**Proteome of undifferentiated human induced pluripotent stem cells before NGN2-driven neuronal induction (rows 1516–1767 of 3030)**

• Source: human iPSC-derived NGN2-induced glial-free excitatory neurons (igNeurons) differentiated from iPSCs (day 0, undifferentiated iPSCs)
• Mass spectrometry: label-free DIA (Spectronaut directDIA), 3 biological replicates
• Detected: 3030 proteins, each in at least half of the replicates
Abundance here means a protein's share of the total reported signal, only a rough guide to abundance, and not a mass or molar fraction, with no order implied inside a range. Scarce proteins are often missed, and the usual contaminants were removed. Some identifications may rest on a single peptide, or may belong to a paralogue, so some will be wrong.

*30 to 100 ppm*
ABRACL (Costars family protein ABRACL) [Q9P1F3]; ACADVL (Very long-chain specific acyl-CoA dehydrogenase, mitochondrial) [P49748]; ACTN3 (Alpha-actinin-3) [Q08043]; ADAM10 (Disintegrin and metalloproteinase domain-containing protein 10) [O14672]; ADD2 (Beta-adducin) [P35612]; AHCYL1 (S-adenosylhomocysteine hydrolase-like protein 1) [O43865]; ALCAM (CD166 antigen) [Q13740]; ALDH16A1 (Aldehyde dehydrogenase family 16 member A1) [Q8IZ83]; ALPL (Alkaline phosphatase, tissue-nonspecific isozyme) [P05186]; APP (Amyloid-beta precursor protein) [P05067]; ARFGEF1 (Brefeldin A-inhibited guanine nucleotide-exchange protein 1) [Q9Y6D6]; ARHGDIA (Rho GDP-dissociation inhibitor 1) [P52565]; ATG3 (Ubiquitin-like-conjugating enzyme ATG3) [Q9NT62]; ATL2 (Atlastin-2) [Q8NHH9]; ATP6V1H (V-type proton ATPase subunit H) [Q9UI12]; BABAM2 (BRISC and BRCA1-A complex member 2) [Q9NXR7]; BCAM (Basal cell adhesion molecule) [P50895]; BEND3 (BEN domain-containing protein 3) [Q5T5X7]; BLVRA (Biliverdin reductase A) [P53004]; BLVRB (Flavin reductase (NADPH)) [P30043].
CAPG (Macrophage-capping protein) [P40121]; CBX2 (Chromobox protein homolog 2) [Q14781]; CD276 (CD276 antigen) [Q5ZPR3]; CHMP5 (Charged multivesicular body protein 5) [Q9NZZ3]; CHTF18 (Chromosome transmission fidelity protein 18 homolog) [Q8WVB6]; CHTOP (Chromatin target of PRMT1 protein) [Q9Y3Y2]; CLASP1 (CLIP-associating protein 1) [Q7Z460]; CNOT2 (CCR4-NOT transcription complex subunit 2) [Q9NZN8]; COPS7B (COP9 signalosome complex subunit 7b) [Q9H9Q2]; CRABP2 (Cellular retinoic acid-binding protein 2) [P29373]; CRK (Adapter molecule crk) [P46108]; CSNK2A2 (Casein kinase II subunit alpha') [P19784]; CSTF1 (Cleavage stimulation factor subunit 1) [Q05048]; CTDP1 (RNA polymerase II subunit A C-terminal domain phosphatase) [Q9Y5B0]; CUL2 (Cullin-2) [Q13617]; CUL5 (Cullin-5) [Q93034]; CYRIB (CYFIP-related Rac1 interactor B) [Q9NUQ9]; DAG1 (Dystroglycan 1) [Q14118]; DCTN1 (Dynactin subunit 1) [Q14203]; DCTN4 (Dynactin subunit 4) [Q9UJW0].
DDX23 (Probable ATP-dependent RNA helicase DDX23) [Q9BUQ8]; DDX47 (Probable ATP-dependent RNA helicase DDX47) [Q9H0S4]; DERL1 (Derlin-1) [Q9BUN8]; DHX29 (ATP-dependent RNA helicase DHX29) [Q7Z478]; DHX30 (ATP-dependent RNA helicase DHX30) [Q7L2E3]; DKC1 (H/ACA ribonucleoprotein complex subunit DKC1) [O60832]; DNAJC13 (DnaJ homolog subfamily C member 13) [O75165]; DNAJC2 (DnaJ homolog subfamily C member 2) [Q99543]; DNAJC9 (DnaJ homolog subfamily C member 9) [Q8WXX5]; DNMT3B (DNA (cytosine-5)-methyltransferase 3B) [Q9UBC3]; DSP (Desmoplakin) [P15924]; DYNLRB1 (Dynein light chain roadblock-type 1) [Q9NP97]; EDC4 (Enhancer of mRNA-decapping protein 4) [Q6P2E9]; EEF1E1 (Eukaryotic translation elongation factor 1 epsilon-1) [O43324]; EHD1 (EH domain-containing protein 1) [Q9H4M9]; EIF2B5 (Translation initiation factor eIF2B subunit epsilon) [Q13144]; EIF4A2 (Eukaryotic initiation factor 4A-II) [Q14240]; ELAC2 (Zinc phosphodiesterase ELAC protein 2) [Q9BQ52]; EMC2 (ER membrane protein complex subunit 2) [Q15006]; ENOPH1 (Enolase-phosphatase E1) [Q9UHY7].
EPN1 (Epsin-1) [Q9Y6I3]; EPS15L1 (Epidermal growth factor receptor substrate 15-like 1) [Q9UBC2]; ERAL1 (GTPase Era, mitochondrial) [O75616]; ERGIC1 (Endoplasmic reticulum-Golgi intermediate compartment protein 1) [Q969X5]; ERLIN2 (Erlin-2) [O94905]; EXOSC2 (Exosome complex component RRP4) [Q13868]; EXOSC7 (Exosome complex component RRP42) [Q15024]; EXOSC8 (Exosome complex component RRP43) [Q96B26]; FAM136A (Protein FAM136A) [Q96C01]; FIS1 (Mitochondrial fission 1 protein) [Q9Y3D6]; FLVCR1 (Choline/ethanolamine transporter FLVCR1) [Q9Y5Y0]; FNBP1L (Formin-binding protein 1-like) [Q5T0N5]; FTL (Ferritin light chain) [P02792]; GABARAPL2 (Gamma-aminobutyric acid receptor-associated protein-like 2) [P60520]; GALNT7 (N-acetylgalactosaminyltransferase 7) [Q86SF2]; GAPVD1 (GTPase-activating protein and VPS9 domain-containing protein 1) [Q14C86]; GLB1 (Beta-galactosidase) [P16278]; GMPPA (Mannose-1-phosphate guanylyltransferase regulatory subunit alpha) [Q96IJ6]; GTF2F1 (General transcription factor IIF subunit 1) [P35269]; GTF3C5 (General transcription factor 3C polypeptide 5) [Q9Y5Q8].
H1-4 (Histone H1.4) [P10412]; HDGFL2 (Hepatoma-derived growth factor-related protein 2) [Q7Z4V5]; HDHD2 (Haloacid dehalogenase-like hydrolase domain-containing protein 2) [Q9H0R4]; HDHD5 (Haloacid dehalogenase-like hydrolase domain-containing 5) [Q9BXW7]; HIKESHI (Protein Hikeshi) [Q53FT3]; HIP1 (Huntingtin-interacting protein 1) [O00291]; HLA-C (HLA class I histocompatibility antigen, C alpha chain) [P10321]; HNRNPLL (Heterogeneous nuclear ribonucleoprotein L-like) [Q8WVV9]; HNRNPUL2 (Heterogeneous nuclear ribonucleoprotein U-like protein 2) [Q1KMD3]; HSDL1 (Inactive hydroxysteroid dehydrogenase-like protein 1) [Q3SXM5]; IFT27 (Intraflagellar transport protein 27 homolog) [Q9BW83]; IMPDH1 (Inosine-5'-monophosphate dehydrogenase 1) [P20839]; IRF3 (Interferon regulatory factor 3) [Q14653]; ITPA (Inosine triphosphate pyrophosphatase) [Q9BY32]; KIF5B (Kinesin-1 heavy chain) [P33176]; KPNA4 (Importin subunit alpha-3) [O00629]; KYAT3 (Kynurenine--oxoglutarate transaminase 3) [Q6YP21]; LAMTOR1 (Ragulator complex protein LAMTOR1) [Q6IAA8]; LDHAL6A (L-lactate dehydrogenase A-like 6A) [Q6ZMR3]; LGALS3BP (Galectin-3-binding protein) [Q08380].
LIG1 (DNA ligase 1) [P18858]; LIN28B (Protein lin-28 homolog B) [Q6ZN17]; LLGL1 (Lethal(2) giant larvae protein homolog 1) [Q15334]; LRBA (Lipopolysaccharide-responsive and beige-like anchor protein) [P50851]; LRP1 (Prolow-density lipoprotein receptor-related protein 1) [Q07954]; LSM14A (Protein LSM14 homolog A) [Q8ND56]; LUC7L3 (Luc7-like protein 3) [O95232]; M6PR (Cation-dependent mannose-6-phosphate receptor) [P20645]; MAD2L1 (Mitotic spindle assembly checkpoint protein MAD2A) [Q13257]; MAN2A1 (Alpha-mannosidase 2) [Q16706]; MBOAT7 (Membrane-bound acylglycerophosphatidylinositol O-acyltransferase MBOAT7) [Q96N66]; METAP1 (Methionine aminopeptidase 1) [P53582]; MICAL1 ([F-actin]-monooxygenase MICAL1) [Q8TDZ2]; MLH1 (DNA mismatch repair protein Mlh1) [P40692]; MMS19 (MMS19 nucleotide excision repair protein homolog) [Q96T76]; MPZL1 (Myelin protein zero-like protein 1) [O95297]; MRPL50 (Large ribosomal subunit protein mL50) [Q8N5N7]; MRPS9 (Small ribosomal subunit protein uS9m) [P82933]; MTA1 (Metastasis-associated protein MTA1) [Q13330]; MTA3 (Metastasis-associated protein MTA3) [Q9BTC8].
MTHFD2 (Bifunctional methylenetetrahydrofolate dehydrogenase/cyclohydrolase, mitochondrial) [P13995]; MTX2 (Metaxin-2) [O75431]; MYO1E (Unconventional myosin-Ie) [Q12965]; NAA25 (N-alpha-acetyltransferase 25, NatB auxiliary subunit) [Q14CX7]; NAPG (Gamma-soluble NSF attachment protein) [Q99747]; NDUFA10 (NADH dehydrogenase [ubiquinone] 1 alpha subcomplex subunit 10, mitochondrial) [O95299]; NDUFA12 (NADH dehydrogenase [ubiquinone] 1 alpha subcomplex subunit 12) [Q9UI09]; NDUFA13 (NADH dehydrogenase [ubiquinone] 1 alpha subcomplex subunit 13) [Q9P0J0]; NDUFA8 (NADH dehydrogenase [ubiquinone] 1 alpha subcomplex subunit 8) [P51970]; NELFCD (Negative elongation factor C/D) [Q8IXH7]; NIF3L1 (NIF3-like protein 1) [Q9GZT8]; NIPSNAP2 (Protein NipSnap homolog 2) [O75323]; NNT (NAD(P) transhydrogenase, mitochondrial) [Q13423]; NOL10 (Nucleolar protein 10) [Q9BSC4]; NOL9 (Polynucleotide 5'-hydroxyl-kinase NOL9) [Q5SY16]; NOVA2 (RNA-binding protein Nova-2) [Q9UNW9]; NT5DC1 (5'-nucleotidase domain-containing protein 1) [Q5TFE4]; NT5DC2 (5'-nucleotidase domain-containing protein 2) [Q9H857]; NUDCD2 (NudC domain-containing protein 2) [Q8WVJ2]; NUDT1 (Oxidized purine nucleoside triphosphate hydrolase) [P36639].
NUDT16L1 (Tudor-interacting repair regulator protein) [Q9BRJ7]; NUP133 (Nuclear pore complex protein Nup133) [Q8WUM0]; NUP160 (Nuclear pore complex protein Nup160) [Q12769]; NUP43 (Nucleoporin Nup43) [Q8NFH3]; NXN (Nucleoredoxin) [Q6DKJ4]; OCIAD1 (OCIA domain-containing protein 1) [Q9NX40]; OSGEP (tRNA N6-adenosine threonylcarbamoyltransferase) [Q9NPF4]; PAPSS1 (Bifunctional 3'-phosphoadenosine 5'-phosphosulfate synthase 1) [O43252]; PDXDC1 (Pyridoxal-dependent decarboxylase domain-containing protein 1) [Q6P996]; PDXK (Pyridoxal kinase) [O00764]; PGRMC2 (Membrane-associated progesterone receptor component 2) [O15173]; PIN4 (Peptidyl-prolyl cis-trans isomerase NIMA-interacting 4) [Q9Y237]; PITPNA (Phosphatidylinositol transfer protein alpha isoform) [Q00169]; PLCB3 (1-phosphatidylinositol 4,5-bisphosphate phosphodiesterase beta-3) [Q01970]; PLEKHA5 (Pleckstrin homology domain-containing family A member 5) [Q9HAU0]; PLRG1 (Pleiotropic regulator 1) [O43660]; PNN (Pinin) [Q9H307]; POGZ (Pogo transposable element with ZNF domain) [Q7Z3K3]; PPID (Peptidyl-prolyl cis-trans isomerase D) [Q08752]; PPWD1 (Peptidylprolyl isomerase domain and WD repeat-containing protein 1) [Q96BP3].
PRKAR1A (cAMP-dependent protein kinase type I-alpha regulatory subunit) [P10644]; PRKAR2B (cAMP-dependent protein kinase type II-beta regulatory subunit) [P31323]; PRKCI (Protein kinase C iota type) [P41743]; PRPF3 (U4/U6 small nuclear ribonucleoprotein Prp3) [O43395]; PRPF40A (Pre-mRNA-processing factor 40 homolog A) [O75400]; PSMA7 (Proteasome subunit alpha type-7) [O14818]; PSMG1 (Proteasome assembly chaperone 1) [O95456]; PUM3 (Pumilio homolog 3) [Q15397]; PWP1 (Periodic tryptophan protein 1 homolog) [Q13610]; PYM1 (Partner of Y14 and mago) [Q9BRP8]; RAB21 (Ras-related protein Rab-21) [Q9UL25]; RAB3B (Ras-related protein Rab-3B) [P20337]; RAB8A (Ras-related protein Rab-8A) [P61006]; RABL6 (Rab-like protein 6) [Q3YEC7]; RAE1 (mRNA export factor RAE1) [P78406]; RALY (RNA-binding protein Raly) [Q9UKM9]; RANBP2 (E3 SUMO-protein ligase RanBP2) [P49792]; RAP1A (Ras-related protein Rap-1A) [P62834]; RBM10 (RNA-binding protein 10) [P98175]; RBM26 (RNA-binding protein 26) [Q5T8P6].
RFC3 (Replication factor C subunit 3) [P40938]; RMDN3 (Regulator of microtubule dynamics protein 3) [Q96TC7]; RNF114 (E3 ubiquitin-protein ligase RNF114) [Q9Y508]; RNF20 (E3 ubiquitin-protein ligase BRE1A) [Q5VTR2]; RNMT (mRNA cap guanine-N(7) methyltransferase) [O43148]; RPL26 (Large ribosomal subunit protein uL24) [P61254]; RPRD1A (Regulation of nuclear pre-mRNA domain-containing protein 1A) [Q96P16]; RPS27A (Ubiquitin-ribosomal protein eS31 fusion protein) [P62979]; SAP30BP (SAP30-binding protein) [Q9UHR5]; SART1 (U4/U6.U5 tri-snRNP-associated protein 1) [O43290]; SDAD1 (Protein SDA1 homolog) [Q9NVU7]; SEC23IP (SEC23-interacting protein) [Q9Y6Y8]; SEC24D (Protein transport protein Sec24D) [O94855]; SELENOH (Selenoprotein H) [Q8IZQ5]; SENP3 (Sentrin-specific protease 3) [Q9H4L4]; SEPTIN10 (Septin-10) [Q9P0V9]; SET (Protein SET) [Q01105]; SF3B6 (Splicing factor 3B subunit 6) [Q9Y3B4]; SH3GL1 (Endophilin-A2) [Q99961]; SH3PXD2B (SH3 and PX domain-containing protein 2B) [A1X283].
SIRT2 (NAD-dependent protein deacetylase sirtuin-2) [Q8IXJ6]; SLC25A10 (Mitochondrial dicarboxylate carrier) [Q9UBX3]; SLC38A2 (Sodium-coupled neutral amino acid symporter 2) [Q96QD8]; SLC44A2 (Choline transporter-like protein 2) [Q8IWA5]; SLX9 (Ribosome biogenesis protein SLX9 homolog) [Q9NSI2]; SMARCA4 (SWI/SNF-related matrix-associated actin-dependent regulator of chromatin subfamily A member 4) [P51532]; SMC3 (Structural maintenance of chromosomes protein 3) [Q9UQE7]; SMPD4 (Sphingomyelin phosphodiesterase 4) [Q9NXE4]; SNRPD1 (Small nuclear ribonucleoprotein Sm D1) [P62314]; SNW1 (SNW domain-containing protein 1) [Q13573]; SNX1 (Sorting nexin-1) [Q13596]; SRRM1 (Serine/arginine repetitive matrix protein 1) [Q8IYB3]; SRSF5 (Serine/arginine-rich splicing factor 5) [Q13243]; STAT3 (Signal transducer and activator of transcription 3) [P40763]; STUB1 (E3 ubiquitin-protein ligase CHIP) [Q9UNE7]; TBC1D15 (TBC1 domain family member 15) [Q8TC07]; TBC1D4 (TBC1 domain family member 4) [O60343]; TBCE (Tubulin-specific chaperone E) [Q15813]; TEX10 (Testis-expressed protein 10) [Q9NXF1]; TFCP2 (Alpha-globin transcription factor CP2) [Q12800].
TFG (Protein TFG) [Q92734]; THUMPD3 (tRNA (guanine(6)-N(2))-methyltransferase THUMP3) [Q9BV44]; TIGAR (Fructose-2,6-bisphosphatase TIGAR) [Q9NQ88]; TIPRL (TIP41-like protein) [O75663]; TM9SF2 (Transmembrane 9 superfamily member 2) [Q99805]; TMEM11 (Transmembrane protein 11, mitochondrial) [P17152]; TMEM167A (Protein kish-A) [Q8TBQ9]; TOP1 (DNA topoisomerase 1) [P11387]; TPM1 (Tropomyosin alpha-1 chain) [P09493]; TRIM33 (E3 ubiquitin-protein ligase TRIM33) [Q9UPN9]; TRIP6 (Thyroid receptor-interacting protein 6) [Q15654]; TSFM (Elongation factor Ts, mitochondrial) [P43897]; TSPAN6 (Tetraspanin-6) [O43657]; TYMS (Thymidylate synthase) [P04818]; UBE3A (Ubiquitin-protein ligase E3A) [Q05086]; UBFD1 (Ubiquitin domain-containing protein UBFD1) [O14562]; UCHL3 (Ubiquitin carboxyl-terminal hydrolase isozyme L3) [P15374]; UPF2 (Regulator of nonsense transcripts 2) [Q9HAU5]; UQCRFS1 (Cytochrome b-c1 complex subunit Rieske, mitochondrial) [P47985]; UQCRQ (Cytochrome b-c1 complex subunit 8) [O14949].
UTP20 (Small subunit processome component 20 homolog) [O75691]; VAC14 (Protein VAC14 homolog) [Q08AM6]; VAPA (Vesicle-associated membrane protein-associated protein A) [Q9P0L0]; VSNL1 (Visinin-like protein 1) [P62760]; WDFY1 (WD repeat and FYVE domain-containing protein 1) [Q8IWB7]; WDR3 (WD repeat-containing protein 3) [Q9UNX4]; WDR4 (tRNA (guanine-N(7)-)-methyltransferase non-catalytic subunit WDR4) [P57081]; YKT6 (Synaptobrevin homolog YKT6) [O15498]; YLPM1 (YLP motif-containing protein 1) [P49750]; ZCCHC3 (Zinc finger CCHC domain-containing protein 3) [Q9NUD5]; ZNF326 (DBIRD complex subunit ZNF326) [Q5BKZ1]; ZW10 (Centromere/kinetochore protein zw10 homolog) [O43264].